## Danio rerio fkbp1aa, peptidylprolyl isomerase

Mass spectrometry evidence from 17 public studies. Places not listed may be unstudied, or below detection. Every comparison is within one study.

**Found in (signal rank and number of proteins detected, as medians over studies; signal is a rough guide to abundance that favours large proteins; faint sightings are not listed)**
  endothelial cells — no. 39 of 2000 (1 study)
  PAC2 cells — no. 240 of 6400 (1 study)
  larval trunk — no. 250 of 5700 (1 study)
  telencephalon — no. 92 of 420 (2 studies, 70 to 120)
  embryo — no. 270 of 2700 (2 studies, 200 to 340)
  liver — no. 300 of 3000 (2 studies, 280 to 330)
  tectum and habenula — no. 180 of 720 (1 study)
  testis — no. 240 of 1100 (1 study)
  eye — no. 420 of 2700 (1 study)
  ventricle — no. 580 of 5000 (1 study)
  heart ventricle — no. 200 of 440 (1 study)
  medulla oblongata — no. 230 of 580 (1 study)
  heart atrium — no. 280 of 830 (1 study)
  atrium — no. 780 of 5300 (1 study)
  sperm — no. 780 of 4700 (1 study)
  heart — no. 780 of 1200 (1 study)
  larva — no. 860 of 1300 (1 study)

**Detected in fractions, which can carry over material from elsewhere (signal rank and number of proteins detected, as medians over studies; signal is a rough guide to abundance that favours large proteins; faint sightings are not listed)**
  lens, cortex — no. 240 of 1600 (1 study)
  lens, nucleus — no. 300 of 1500 (1 study)

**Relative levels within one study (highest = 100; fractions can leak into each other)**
  fractions of heart ventricle: whole 100